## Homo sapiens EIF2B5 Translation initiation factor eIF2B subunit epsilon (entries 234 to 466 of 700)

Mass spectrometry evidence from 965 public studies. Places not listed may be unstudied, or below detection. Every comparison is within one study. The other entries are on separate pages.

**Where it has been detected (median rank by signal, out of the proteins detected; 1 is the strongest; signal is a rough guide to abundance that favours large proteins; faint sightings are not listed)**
- OV81.2 cells | no. 2400 of 7200 (1 study)
- ovarian tumor | no. 2400 of 7300 (3 studies, 2300 to 3000)
- A549 cells (Homo sapiens with Influenza A virus) | no. 2600 of 8600 (3 studies, 1900 to 2700)
- kidney endothelial cells | no. 2600 of 8500 (1 study)
- Merkel cell carcinoma xenograft tumor (Homo sapiens with Mus musculus) | no. 2900 of 11000 (1 study)
- Flp-In T-REx 293 cells | no. 2600 of 8300 (1 study)
- GP2d cells | no. 2200 of 6200 (1 study)
- iPSC-derived astrocytes (Homo sapiens with JC polyomavirus) | no. 2500 of 7600 (1 study)
- iPSC-derived cortical neurons | no. 2100 of 5500 (2 studies, 1800 to 2500)
- MUTZ-3 cells | no. 1900 of 4200 (1 study)
- UT-7 cells | no. 2200 of 5900 (1 study)
- dermal fibroblasts | no. 2100 of 5300 (8 studies, middle half 1900 to 2400)
- HT-29 cells | no. 2500 of 7500 (5 studies, 2100 to 2900)
- melanoma | no. 2500 of 7400 (2 studies, 1200 to 3800)
- iPSC-derived myoblasts | no. 2200 of 5700 (1 study)
- JeKo-1 cells | no. 2100 of 5500 (1 study)
- IMR-90 cells | no. 2500 of 7500 (1 study)
- neuroblastoma cells | no. 1500 of 2700 (2 studies, 1100 to 1900)
- U937 cells | no. 2100 of 5400 (6 studies, 1600 to 2400)
- AMO-1 cells | no. 2100 of 5300 (1 study)
- oral squamous cell carcinoma | no. 2000 of 4600 (1 study)
- triple-negative breast cancer cells | no. 1400 of 2300 (1 study)
- microglia | no. 2500 of 7200 (1 study)
- epidermis | no. 1400 of 2400 (2 studies, 1300 to 1600)
- iPSC-derived cardioids | no. 2000 of 4600 (1 study)
- MCF-7 cells | no. 2200 of 5700 (22 studies, middle half 1800 to 2500)
- KBM-7 cells | no. 2500 of 7500 (1 study)
- pancreas | no. 1700 of 3600 (6 studies, 1000 to 1800)
- blood platelets | no. 1800 of 3700 (2 studies, 1500 to 2000)
- tumor | no. 2300 of 6200 (1 study)
- HT-1080 cells | no. 2100 of 5000 (5 studies, 1900 to 2500)
- LNCaP AI cells | no. 2400 of 6700 (1 study)
- keratinocytes | no. 1900 of 4200 (5 studies, 1500 to 1900)
- transplanted colon organoids | no. 2000 of 4700 (1 study)
- colorectal adenoma | no. 2100 of 5200 (2 studies)
- H1975 cells | no. 1600 of 3000 (1 study)
- MelJuSo cells | no. 2400 of 6700 (1 study)
- KG-1a cells | no. 2300 of 6000 (1 study)
- pancreatic tumor | no. 2700 of 8200 (2 studies)
- cultured breast cell line | no. 2500 of 6900 (1 study)
- iPSC-derived cardiomyocytes | no. 2400 of 6400 (4 studies, 2200 to 4200)
- NALM-6 cells | no. 2700 of 8100 (1 study)
- SIG-M5 cells | no. 2300 of 5800 (1 study)
- honeycomb cyst airway | no. 1800 of 3500 (1 study)
- intestine | no. 1500 of 2600 (1 study)
- gastric cancer cell lines | no. 2600 of 7500 (1 study)
- MV4-11 cells | no. 2400 of 6300 (6 studies, 2000 to 2700)
- glioblastoma stem cells | no. 1700 of 3400 (1 study)
- induced pluripotent stem cells | no. 2600 of 7700 (15 studies, middle half 1900 to 3000)
- breast tumor | no. 2000 of 4600 (5 studies, 1400 to 3100)
- DLD-1 cells | no. 2000 of 4600 (7 studies, 1700 to 2900)
- synovial membrane | no. 2500 of 7000 (1 study)
- fibroblasts (Homo sapiens with Human betaherpesvirus 5) | no. 2500 of 6900 (1 study)
- MOLT-4 cells | no. 2200 of 5600 (2 studies, 2000 to 2500)
- A549 cells | no. 2500 of 6900 (21 studies, middle half 2100 to 3200)
- NCI-H2030 cells | no. 2300 of 5600 (2 studies, 2100 to 2500)
- NB4 cells | no. 2100 of 4900 (2 studies, 1900 to 2300)
- Tig120 fibroblasts | no. 1800 of 3500 (1 study)
- BT12 cells | no. 1500 of 2400 (1 study)
- Caco-2 cells | no. 2100 of 4900 (6 studies, 1200 to 3100)
- NCI-H1568 cells | no. 2600 of 7200 (1 study)
- A375 cells | no. 2400 of 6000 (12 studies, middle half 2100 to 2600)
- WM239A cells | no. 2600 of 7200 (1 study)
- LUHMES cells | no. 2100 of 4700 (2 studies, 1700 to 2500)
- skeletal muscle | no. 2000 of 4200 (5 studies, 1100 to 2600)
- OCI-AML5 cells | no. 2300 of 5900 (1 study)
- pancreatic stellate cells | no. 2000 of 4200 (1 study)
- SUM159PT cells | no. 2300 of 5600 (5 studies, 1600 to 2900)
- adrenal gland | no. 2600 of 6900 (2 studies, 1900 to 3200)
- Huh7 cells | no. 2700 of 7500 (8 studies, middle half 2100 to 2900)
- kidney cortex | no. 2400 of 6200 (1 study)
- OMM2.5 cells | no. 1800 of 3400 (1 study)
- U-87 MG cells | no. 2200 of 5200 (4 studies, 1200 to 2700)
- MOLM-13 cells | no. 2400 of 5800 (3 studies, 1100 to 2400)
- PLB-985 cells | no. 2400 of 5900 (1 study)
- P12-ICHIKAWA cells | no. 1800 of 3300 (1 study)
- HEL cells | no. 2300 of 5500 (1 study)
- differentiated neural progenitor cells | no. 2400 of 5900 (1 study)
- perirhinal cortex | no. 2200 of 4900 (1 study)
- Caco-2 cells (Homo sapiens with Severe acute respiratory syndrome coronavirus 2) | no. 2200 of 5200 (3 studies, 2200 to 3000)
- NCI-H292 cells | no. 1400 of 2000 (1 study)
- JJN-3 cells | no. 2900 of 8400 (1 study)
- activated CD4+ T cells | no. 1800 of 3400 (1 study)
- Huh7 cells (Homo sapiens with Severe acute respiratory syndrome coronavirus 2) | no. 2700 of 7600 (1 study)
- H4 cells | no. 2200 of 5100 (1 study)
- iPSC-derived microglia | no. 2600 of 6700 (2 studies, 2300 to 2800)
- NUGC cells | no. 1500 of 2200 (1 study)
- HaCaT cells | no. 2900 of 8400 (3 studies, 2400 to 3600)
- OVCAR-8 cells | no. 2500 of 6300 (2 studies)
- dermal microvascular endothelial cells | no. 2600 of 6700 (2 studies, 1900 to 3300)
- trophoblast stem cells | no. 2300 of 5200 (2 studies, 1600 to 2900)
- iPSC-derived macrophages | no. 2300 of 5300 (3 studies, 1800 to 5700)
- peripheral blood leukemia cells | no. 2400 of 5600 (3 studies, 2200 to 3100)
- spleen | no. 1800 of 3200 (1 study)
- KGN cells | no. 2100 of 4600 (2 studies, 1800 to 2500)
- RCC4 cells | no. 2500 of 6300 (1 study)
- iPSC-derived cardiac cells | no. 2600 of 6800 (1 study)
- cancer cell lines | no. 2600 of 6900 (2 studies, 1500 to 3700)
- T2 cells | no. 2200 of 4700 (1 study)
- THP-1 cells (Homo sapiens with Mycobacterium marinum) | no. 1800 of 3100 (1 study)
- A431/CCKBR cells | no. 1900 of 3500 (1 study)
- Mono-Mac-6 cells | no. 2500 of 6000 (1 study)
- CD4+ CAR-T cells | no. 2300 of 5100 (1 study)
- prostate cancer cells | no. 2900 of 8400 (2 studies, 1900 to 3900)
- DKFZ-BT40 cells | no. 2400 of 5600 (1 study)
- RS4;11 cells | no. 2400 of 5800 (1 study)
- mesangial cells | no. 2600 of 6800 (1 study)
- metastatic pancreatic ductal adenocarcinoma tumor | no. 2700 of 7000 (1 study)
- mammary epithelial and breast cancer cell lines | no. 2100 of 4300 (1 study)
- CD4+ T cells | no. 2800 of 7700 (2 studies, 1700 to 3900)
- DKFZ-BT66 cells | no. 2400 of 5700 (1 study)
- OCI-AML2 cells | no. 2300 of 5200 (2 studies, 2200 to 2500)
- KM12SM cells | no. 2600 of 6700 (1 study)
- cardiac microtissue | no. 1900 of 3300 (1 study)
- lung microvascular endothelial cells | no. 2200 of 4600 (1 study)
- ME-1 cells | no. 2500 of 5800 (1 study)
- HCT116 cells | no. 2500 of 6000 (25 studies, middle half 2300 to 2700)
- RC-K8 cells | no. 2900 of 7800 (1 study)
- CHME3 cells | no. 2000 of 3800 (1 study)
- CCRF-CEM cells | no. 2000 of 3600 (1 study)
- hepatic stellate cells | no. 2600 of 6400 (1 study)
- monocyte-derived macrophages | no. 2500 of 5700 (7 studies, 1800 to 4100)
- bone marrow mesenchymal stromal cells | no. 2500 of 5800 (1 study)
- iPSC-derived endothelial cells | no. 2700 of 6700 (1 study)
- embryonic stem cells | no. 2800 of 7200 (5 studies, 1600 to 4200)
- PEER cells | no. 1900 of 3400 (1 study)
- dermal lymphatic endothelial cells | no. 2200 of 4600 (1 study)
- A549-hACE2 cells | no. 2700 of 6700 (1 study)
- MM6 cells | no. 2500 of 5900 (1 study)
- diffuse intrinsic pontine glioma cells | no. 1900 of 3300 (1 study)
- brain microvascular endothelial cells | no. 2300 of 4900 (5 studies, 1900 to 3200)
- PL-21 cells | no. 2500 of 5700 (1 study)
- hepatocyte spheroids | no. 1900 of 3400 (2 studies)
- SU-DIPGXIII cells | no. 1700 of 2600 (1 study)
- small airway | no. 1700 of 2600 (1 study)
- mature monocyte-derived dendritic cells (Homo sapiens with human herpesvirus 2) | no. 2000 of 3800 (1 study)
- lung | no. 2800 of 7300 (4 studies, 2500 to 3000)
- Ishikawa cells | no. 2400 of 5400 (2 studies, 1800 to 3000)
- RMG-1 cells | no. 1700 of 2500 (1 study)
- EOL-1 cells | no. 2600 of 5900 (1 study)
- HPB-ALL cells | no. 1900 of 3200 (1 study)
- AC16 cells | no. 2700 of 6500 (2 studies, 2500 to 2900)
- KARPAS-45 cells | no. 1900 of 3400 (1 study)
- A549-hACE2 cells (Homo sapiens with Severe acute respiratory syndrome coronavirus 2) | no. 2700 of 6700 (1 study)
- ML-2 cells | no. 2600 of 5800 (1 study)
- Panc 10.05 cells | no. 2500 of 5500 (1 study)
- vertebra bone marrow | no. 2500 of 5400 (1 study)
- SUP-T1 cells | no. 1900 of 3100 (1 study)
- SD-1 cells | no. 2500 of 5700 (1 study)
- EA.hy926 cells | no. 3000 of 7900 (2 studies, 2300 to 3700)
- LS180 cells | no. 3500 of 11000 (1 study)
- cartilage chondrocytes | no. 1900 of 3100 (1 study)
- Calu-3 cells | no. 2900 of 7400 (2 studies, 2300 to 3600)
- OVCAR-3 cells | no. 3100 of 8700 (2 studies, 2400 to 3900)
- lung tumor | no. 2600 of 5700 (4 studies, 1700 to 3800)
- pelvis | no. 2500 of 5400 (1 study)
- DU145 cells | no. 2700 of 6200 (2 studies, 2200 to 3100)
- SeAx cells | no. 2000 of 3500 (1 study)
- iPS cells | no. 2900 of 7100 (2 studies, 2800 to 3000)
- vertebra | no. 2600 of 5700 (1 study)
- mature monocyte-derived dendritic cells | no. 2100 of 3800 (1 study)
- hepatocytes | no. 2100 of 3700 (6 studies, 1600 to 2700)
- AGS cells | no. 2700 of 6400 (2 studies, 2200 to 3300)
- HFF-1 cells | no. 2500 of 5400 (3 studies, 2300 to 2500)
- synovial fibroblasts | no. 2600 of 6000 (1 study)
- LGG275 astrocytoma cells | no. 2500 of 5300 (1 study)
- meibomian gland carcinoma cells | no. 2100 of 3800 (1 study)
- bronchial epithelial cells | no. 2300 of 4600 (2 studies, 2000 to 2600)
- CD34+ bone marrow cells | no. 2200 of 4100 (1 study)
- PC-3 and PC-3M cells | no. 1800 of 2600 (1 study)
- OKF6/TERT1 cells | no. 2200 of 4100 (1 study)
- A549 cells (Homo sapiens with Severe acute respiratory syndrome coronavirus 2) | no. 2500 of 5200 (2 studies, 1700 to 3300)
- dental pulp stem cells | no. 2300 of 4400 (1 study)
- SU.86.86 cells | no. 3100 of 7900 (1 study)
- rectal cancer | no. 2200 of 4000 (1 study)
- skeletal muscle myotubes | no. 2000 of 3300 (1 study)
- monocyte-derived mature dendritic cells (Homo sapiens with Human alphaherpesvirus 2) | no. 2200 of 3900 (1 study)
- stem cell-derived cardiomyocyte aggregates | no. 2200 of 4000 (1 study)
- HFFF-TERT fibroblasts | no. 2900 of 6900 (2 studies, 2700 to 3100)
- A549 cells (Homo sapiens with Human adenovirus C serotype 5) | no. 2600 of 5600 (1 study)
- H1792 cells | no. 1900 of 2900 (1 study)
- granulosa cells | no. 2400 of 4600 (3 studies, 1900 to 2500)
- bronchial epithelial cells (Homo sapiens with Severe acute respiratory syndrome coronavirus 2) | no. 2600 of 5400 (1 study)
- naive T cells | no. 2600 of 5400 (1 study)
- Ewing sarcoma xenograft tumors (Homo sapiens with Mus musculus) | no. 2600 of 5600 (1 study)
- adipocytes | no. 2100 of 3700 (2 studies, 1300 to 3000)
- mature monocyte-derived dendritic cells (Homo sapiens with human herpesvirus 1) | no. 2200 of 3800 (1 study)
- myotubes | no. 2400 of 4800 (1 study)
- OE33 cells | no. 2400 of 4600 (2 studies, 2300 to 2400)
- internal thoracic artery endothelial cells | no. 1900 of 3000 (1 study)
- Hs 578T cells | no. 2600 of 5600 (2 studies, 2100 to 3200)
- kidney | no. 2300 of 4200 (2 studies, 1800 to 2800)
- fibroblasts (Homo sapiens with Murine respirovirus) | no. 3000 of 7300 (1 study)
- circulating osteoprogenitor cells | no. 1900 of 2900 (1 study)
- BT-549 cells | no. 2700 of 5900 (4 studies, 1500 to 3400)
- melanoma tumor | no. 1800 of 2700 (1 study)
- monocyte-derived mature dendritic cells | no. 2200 of 3900 (1 study)
- intermediate monocytes | no. 2300 of 4100 (1 study)
- intestinal organoid monolayers (Homo sapiens with microbial community) | no. 2800 of 6300 (1 study)
- NCI-H1650 cells | no. 2100 of 3300 (1 study)
- LM3 cells | no. 2600 of 5300 (1 study)
- memory T cells | no. 2600 of 5500 (1 study)
- bronchial epithelial cells (Homo sapiens with Severe acute respiratory syndrome-related coronavirus) | no. 2600 of 5400 (1 study)
- T-ALL cells | no. 3100 of 7500 (1 study)
- skull | no. 2600 of 5100 (1 study)
- H226 cells | no. 2000 of 3100 (1 study)
- HMEC-1 cells | no. 2100 of 3300 (1 study)
- HPNE cells | no. 2500 of 4900 (1 study)
- JSQ-3 cells | no. 2000 of 3300 (1 study)
- B cells | no. 2500 of 4900 (2 studies, 950 to 4000)
- RKO cells | no. 2800 of 5900 (7 studies, 1300 to 4400)
- urothelial tumoroids | no. 2200 of 3800 (1 study)
- NCI-H838 cells | no. 2000 of 3100 (1 study)
- CA1 region of hippocampus | no. 2600 of 5300 (1 study)
- iPSC-derived dopaminergic neurons | no. 3400 of 8800 (1 study)
- monocyte-derived mature dendritic cells (Homo sapiens with Human alphaherpesvirus 1) | no. 2300 of 3900 (1 study)
- ERα-CALUX cells | no. 2500 of 4700 (1 study)
- jejunal mucosa | no. 2900 of 6400 (1 study)
- HUVEC-CS cells | no. 2800 of 5900 (1 study)
- 3D bone model | no. 2100 of 3300 (1 study)
- HFFF-TERT fibroblasts (Homo sapiens with Human betaherpesvirus 5) | no. 3000 of 7000 (2 studies, 2800 to 3200)
- breast | no. 2900 of 6600 (2 studies, 2200 to 3700)
- PeTa cells | no. 2200 of 3700 (1 study)
- AML cells | no. 2800 of 5800 (4 studies, 2100 to 3900)
- bone marrow plasma cells | no. 2600 of 4900 (2 studies, 2300 to 2900)
- HFFF-TERT fibroblasts (Homo sapiens with Vaccinia virus) | no. 3000 of 6900 (2 studies, 2900 to 3200)
- tumor pericytes | no. 2700 of 5600 (1 study)
- stratum corneum | no. 2200 of 3500 (1 study)
- cardiac organoids | no. 2600 of 5000 (2 studies, 1700 to 3500)
- naive pluripotent stem cells | no. 2400 of 4300 (1 study)
- kidney organoids | no. 2300 of 3800 (2 studies, 1700 to 2900)
- bone marrow mesenchymal progenitor cells | no. 2200 of 3500 (1 study)
- urothelial cells | no. 3200 of 7500 (1 study)